STRAP (Serine-threonine kinase receptor-associated protein), Gallus gallus

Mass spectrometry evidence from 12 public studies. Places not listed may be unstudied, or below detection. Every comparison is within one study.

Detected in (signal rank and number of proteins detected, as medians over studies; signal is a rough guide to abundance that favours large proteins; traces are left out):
  embryonic fibroblasts  no. 120 of 2300 (1 study)
  bursa of Fabricius (Gallus gallus with Reticuloendotheliosis virus)  no. 280 of 5600 (1 study)
  DT40 cells  no. 380 of 5100 (2 studies, 310 to 450)
  DF-1 cells  no. 280 of 2800 (1 study)
  DF-1 cells (Gallus gallus with Infectious bursal disease virus)  no. 290 of 2900 (1 study)
  midbrain  no. 410 of 5800 (1 study)
  skeletal muscle  no. 230 of 1000 (1 study)
  brain  no. 640 of 6300 (1 study)
  breast muscle  no. 380 of 1300 (1 study)
  liver  no. 720 of 3300 (2 studies, 340 to 1100)
  egg tooth  no. 550 of 1400 (1 study)
  upper beak epithelium  no. 590 of 1500 (1 study)

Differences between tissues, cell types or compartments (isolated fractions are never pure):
  migrasomes (collagen) vs cell body — Gallus gallus embryo cells — 1.3-fold lower (n=3)